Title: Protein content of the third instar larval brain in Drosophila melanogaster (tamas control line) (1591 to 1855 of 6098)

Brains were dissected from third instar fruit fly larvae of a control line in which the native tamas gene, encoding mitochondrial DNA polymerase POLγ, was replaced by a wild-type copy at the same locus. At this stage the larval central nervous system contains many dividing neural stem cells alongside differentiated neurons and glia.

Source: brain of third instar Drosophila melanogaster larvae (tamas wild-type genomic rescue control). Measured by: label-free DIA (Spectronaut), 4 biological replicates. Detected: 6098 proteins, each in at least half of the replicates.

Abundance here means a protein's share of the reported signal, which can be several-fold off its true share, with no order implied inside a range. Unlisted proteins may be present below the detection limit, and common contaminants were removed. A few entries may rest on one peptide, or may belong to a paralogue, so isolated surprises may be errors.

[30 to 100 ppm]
gene name	description
AAF59068	Fibrinogen C-terminal domain-containing protein
Abi	Abelson interacting protein, isoform D
Acox1	Acyl-coenzyme A oxidase 1
Act79B	Actin, larval muscle
Afg3l2	AFG3 like matrix AAA peptidase subunit 2, isoform A
AGBE	1,4-alpha-glucan branching enzyme
Ak3	GTP:AMP phosphotransferase, mitochondrial
alph	Alphabet, isoform B
AMPdeam	AMP deaminase
Arc42	Short-chain specific acyl-CoA dehydrogenase, mitochondrial
Arlr	Endoribonuclease Arlr
Arpc3A	Actin-related protein 2/3 complex subunit 3
Art3	Arginine methyltransferase 3, isoform A
Arts	Artemis, isoform B
aru	Arouser, isoform A
Atg8b	Autophagy-related 8b, isoform A
ATP6AP2	ATPase H(+)-transporting accessory protein 2
B7YZL1	Uncharacterized protein, isoform O
Bap170	Brahma associated protein 170kD
barr	Condensin complex subunit 2
BcDNA:AT13539	AT13539p
BEST:LD29996	GH21273p
Bet3	Trafficking protein particle complex subunit
betaCOP	Coatomer subunit beta
brm	ATP-dependent helicase brm
bsk	Stress-activated protein kinase JNK
BVR	TA01656p1
casp	Caspar, isoform C
CG10038	FAM172 family protein homolog CG10038
CG11583	Ribosome biogenesis protein BRX1 homolog
CG14100	rRNA methyltransferase 3, mitochondrial
CG17338	LD28489p
CG17424	GH04404p1
CG2200	Probable alpha-aspartyl dipeptidase
cg4266	Insulator su(Hw) mRNA adaptor, isoform D
CG5721	Armadillo repeat-containing protein 6 homolog
CG6153	PITH domain-containing protein CG6153
CG7137	Ribosomal RNA-processing protein 8
CG9112	Reticulocalbin-3
cg9346	U2 snRNP-associated SURP motif-containing protein
Chrac-14	DNA polymerase epsilon subunit 3
Cht10	Probable chitinase 10
Cisd	CDGSH iron-sulfur domain protein
ClpP	ATP-dependent Clp protease proteolytic subunit
cN-IIIB	7-methylguanosine phosphate-specific 5'-nucleotidase
Cog2	Conserved oligomeric Golgi complex subunit 2
cold	UPAR/Ly6 domain-containing protein cold
cpb	F-actin-capping protein subunit beta
Cpr64Ad	Cuticular protein 64Ad
crp	Activator protein 4
Csk	Tyrosine-protein kinase
Cyp4g15	Cytochrome P450 4g15
Cyp9f2	Probable cytochrome P450 9f2
Dbct	Dihydrolipoamide acetyltransferase component of pyruvate dehydrogenase complex
DCTN1-p150	Dynactin subunit 1
DCTN4-p62	Dynactin 4, p62 subunit
dHYPK	GEO07882p1
DIP2	Disco-interacting protein 2
Dmel\CG10139	GH05836p
Dmel\CG10333	RNA helicase
Dmel\CG1105	LD44267p
Dmel\CG11790	Uncharacterized protein, isoform C
Dmel\CG11975	LD32381p
Dmel\CG13059	Uncharacterized protein
Dmel\CG13901	Protein DPCD
Dmel\CG13907	GH22266p
Dmel\CG1486	Pyridoxal-dependent decarboxylase domain-containing protein 1
Dmel\CG1513	Oxysterol-binding protein
Dmel\CG15387	Protein C10
Dmel\CG1907	Mitochondrial 2-oxoglutarate/malate carrier protein
Dmel\CG3358	Deoxyribonuclease TATDN1
Dmel\CG3702	LP05054p
Dmel\CG3704	GPN-loop GTPase
Dmel\CG3719	EG:132E8.3 protein
Dmel\CG42394	HDC12925
Dmel\CG44242	GM12693p
Dmel\CG4806	LD27920p
Dmel\CG5114	Uncharacterized protein, isoform B
Dmel\CG5126	LD42035p
Dmel\CG5823	Ubiquitin-conjugating enzyme E2 J2
Dmel\CG6310	AT03632p
Dmel\CG6330	GH09623p
Dmel\CG7675	GH26851p
Dmel\CG7786	BZIP domain-containing protein
Dmel\CG8545	LD11307p
Dmel\CG8892	UBX domain-containing protein 7
DmRH27	RNA helicase
DmTOM1	Uncharacterized protein, isoform C
Dpit47	DNA polymerase interacting tetratricopeptide repeat-containing, protein of 47 kDa
Dpm1	Dolichol-phosphate mannosyltransferase subunit 1
Dsor1	Dual specificity mitogen-activated protein kinase kinase dSOR1
dSpb1	Putative rRNA methyltransferase
Eaat1	Amino acid transporter
EG:BACR7A4.14	EG:BACR7A4.14 protein
eIF2Bdelta	Eukaryotic translation initiation factor 2B subunit delta, isoform A
Elp5	Elongator complex protein 5
EMC3	ER membrane protein complex subunit 3
ena	Protein enabled
enc	Protein encore
EndoB	Endophilin-A
Fbp2	Fat body protein 2
Fnta	Farnesyl transferase alpha, isoform A
fon	Fondue, isoform B
Galphai	G protein alpha i subunit
gek	Serine/threonine-protein kinase Genghis Khan
geminin	Geminin
Gfat2	Glutamine--fructose-6-phosphate transaminase (isomerizing)
Ggamma30A	Guanine nucleotide-binding protein subunit gamma-e
gish	Gilgamesh, isoform J
GM10035	Uncharacterized protein, isoform D
Gmppb	Mannose-1-phosphate guanylyltransferase catalytic subunit beta
Gnf1	Replication factor C subunit 1
Gprk1	G protein-coupled receptor kinase 1
GstE13	Glutathione S transferase E13, isoform A
GstE2	Glutathione S transferase E2
GstT4	GH16740p
gw	Protein Gawky
Hacl	2-hydroxyacyl-CoA lyase
Hpr1	Hpr1
hrg	Polynucleotide adenylyltransferase
HUWE1	HECT-type E3 ubiquitin transferase
i207	FI20216p1
icln	Methylosome subunit pICln
Ifrd1	Interferon-related developmental regulator 1
Indy	Protein I'm not dead yet
iPLA2-VIA	Phospholipase A(2)
Ipo9	Importin-9
Ist1	IST1 homolog
jar	Myosin heavy chain 95F
Jasper	JIL-1 anchoring and stabilizing protein, isoform A
Kdm5	Lysine-specific demethylase 5
ksh	Protein kish
l(1)G0020	RNA cytidine acetyltransferase
LD24471	LD24471p
LeuRS	Leucyl-tRNA synthetase
lola	Longitudinals lacking protein, isoforms J/P/Q/S/Z
Lrpprc2	EG:BACN32G11.3 protein
Ltn1	E3 ubiquitin-protein ligase listerin
Mad1	FI09619p
MESK2	Misexpression suppressor of KSR 2, isoform D
Mlc1	Myosin light chain alkali
mle	Dosage compensation regulator mle
mRpL23	Large ribosomal subunit protein uL23m
mRpS16	Small ribosomal subunit protein bS16m
mRpS18C	GEO10172p1
mt:ND1	NADH-ubiquinone oxidoreductase chain 1
Mtl	AT17867p
mv	Lysosomal-trafficking regulator
Naxd	ATP-dependent (S)-NAD(P)H-hydrate dehydratase
Naxe	NAD(P)H-hydrate epimerase
nclb	Periodic tryptophan protein 1 homolog
ND-13B	NADH dehydrogenase (Ubiquinone) 13 kDa B subunit
ND-15	Complex I-15 kDa
ND-20	Probable NADH dehydrogenase [ubiquinone] iron-sulfur protein 7, mitochondrial
ND-B14	Complex I-B14
ND-B14.5B	NADH dehydrogenase [ubiquinone] 1 subunit C2
ND-B22	NADH dehydrogenase [ubiquinone] 1 beta subcomplex subunit 9
Nipsnap	Protein NipSnap
nmo	Mitogen-activated protein kinase
noi	Splicing factor 3A subunit 3
Non3	Ribosome production factor 2 homolog
Not3	CCR4-NOT transcription complex subunit 3, isoform A
NP15.6	Complex I-ESSS
Npc2g	Niemann-Pick type C-2g, isoform A
Ns1	Guanine nucleotide-binding protein-like 3 homolog
nst	Phosphoacetylglucosamine mutase
Nuak	Nuak1 ortholog, isoform G
Nup133	Nuclear pore complex protein Nup133
Nup153	Nuclear pore complex protein Nup153
Nup154	Nuclear pore complex protein Nup154
Nup43	Nucleoporin 43kD
Nup58	Nuclear pore complex protein Nup58
Nup62	Nuclear pore glycoprotein p62
Nup93-1	Nuclear pore complex protein Nup93-1
Ocrl	Phosphoinositide 5-phosphatase
opm	Opossum, isoform A
Otud6	ubiquitinyl hydrolase 1
p38b	Mitogen-activated protein kinase p38b
P58IPK	LD25575p
Pgls	Probable 6-phosphogluconolactonase
PIG-B	GPI mannosyltransferase 3
PIG-K	Putative GPI-anchor transamidase
Pka-R1	FI18174p1
Pli	Protein pellino
Pmi	Transmembrane protein 11 homolog, mitochondrial
Pnn	Pinin, isoform B
Polr2H	DNA-directed RNA polymerases I, II, and III subunit RPABC3
Polr2I	DNA-directed RNA polymerase II subunit RPB9
Polr2J	DNA-directed RNA polymerase II subunit RPB11
polybromo	Polybromo
Ppt1	Palmitoyl-protein thioesterase 1
Prp40	LD24714p
Prp5	RNA helicase
pyd	Polychaetoid, isoform J
qkr58E-2	Quaking related 58E-2, isoform A
RfC4	Replication factor C subunit 2
Rheb	GTP-binding protein Rheb homolog
Roc1a	RING-box protein 1A
Rpi	Ribose-5-phosphate isomerase
RpLP0-like	Ribosome assembly factor mrt4
sad	Cytochrome P450 315a1, mitochondrial
Scamp	Secretory carrier-associated membrane protein
Sccpdh1	AT14148p
scra	Anillin
scramb2	Phospholipid scramblase
SdhC	Succinate dehydrogenase cytochrome b560 subunit, mitochondrial
sdk	Protein sidekick
Sec24AB	Secretory 24AB, isoform C
Sec63	RE14391p
sel	Protein seele
Sf3a2	Splicing factor 3A subunit 2
Sfxn2	Sideroflexin-2
SH3PX1	Sorting nexin
Shc	DShc protein
shv	DnaJ homolog shv
simj	Simjang, isoform E
Slmap	Sarcolemmal membrane-associated protein
sm	Smooth, isoform O
SmD3	Small nuclear ribonucleoprotein Sm D3
Sms	RE15265p
Snap24	Synaptosomal-associated protein
sno	Protein strawberry notch
Sp1	Sp1, isoform D
SP1173	FI19426p1
speck	Arylalkylamine N-acetyltransferase 1
Spt5	Transcription elongation factor SPT5
Src42A	Tyrosine-protein kinase Src42A
Srp14	Signal recognition particle 14 kDa protein
Srp54k	Signal recognition particle 54 kDa protein
Srp72	Signal recognition particle subunit SRP72
stan	Protocadherin-like wing polarity protein stan
stol	Stolid, isoform J
strat	Guanine nucleotide exchange factor MSS4 homolog
su(r)	Dihydropyrimidine dehydrogenase
Surf4	Surfeit locus protein 4 homolog
swm	Zinc finger protein swm
Syt14	Synaptotagmin 14, isoform D
Syx7	LD23667p
Tango11	Transport and Golgi organization protein 11
TBCB	Tubulin-binding cofactor B
TBCC	Tubulin-folding cofactor C
TBPH	TAR DNA-binding protein 43
Tep4	Thioester-containing protein 4, isoform B
TfIIA-L	Transcription initiation factor IIA subunit 1
TfIIA-S	Transcription initiation factor IIA subunit 2
Tim17b	Translocase of the inner mitochondrial membrane 17b, isoform A
Tim9a	Mitochondrial import inner membrane translocase subunit Tim9
Tl	Protein toll
tou	Toutatis, isoform G
TRAM	Translocating chain-associated membrane protein
Trax	FI16517p1
Trmt112	Multifunctional methyltransferase subunit TRM112-like protein
TSG101	Tumor suppressor protein 101
twin	Poly(A)-specific ribonuclease
tyf	Twenty-four, isoform B
UbcE2M	Nedd8-conjugating enzyme UbcE2M
Ufsp2	Probable Ufm1-specific protease 2
up	Troponin T, skeletal muscle
Usp16-45	Ubiquitin carboxyl-terminal hydrolase 16/45
vari	Varicose, isoform E
veil	5'-nucleotidase
Vha13	V-type proton ATPase subunit G
XNP	Transcriptional regulator ATRX homolog
Ythdf	YTH domain-containing family protein
ytr	U4/U6.U5 small nuclear ribonucleoprotein 27 kDa protein